Title: Flavobacterium johnsoniae Fjoh_1727 – DegT/DnrJ/EryC1/StrS aminotransferase

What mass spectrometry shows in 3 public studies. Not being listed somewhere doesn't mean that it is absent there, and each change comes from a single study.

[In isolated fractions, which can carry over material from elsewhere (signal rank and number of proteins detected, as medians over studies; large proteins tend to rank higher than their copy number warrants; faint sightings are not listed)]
cultured cells, soluble fraction [#210 of 2400 (1 study)]
cultured cells, culture medium [#240 of 1200 (1 study)]
cultured cells, outer membrane [#400 of 1800 (1 study)]
cultured cells, membranes [#430 of 1600 (1 study)]